Glycine max Uncharacterized protein (LOC100800630)

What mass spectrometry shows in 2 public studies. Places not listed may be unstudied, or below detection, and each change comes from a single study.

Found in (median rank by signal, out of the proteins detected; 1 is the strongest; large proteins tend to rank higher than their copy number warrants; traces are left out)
- root — #2800 of 5500 (1 study)
- leaf — #4900 of 7200 (1 study)

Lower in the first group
- flooding (2 days) vs non-flooded, in wild type — roots including hypocotyl of 4-day-old soybean seedlings, cultivar Enrei — 1.6× (n=3)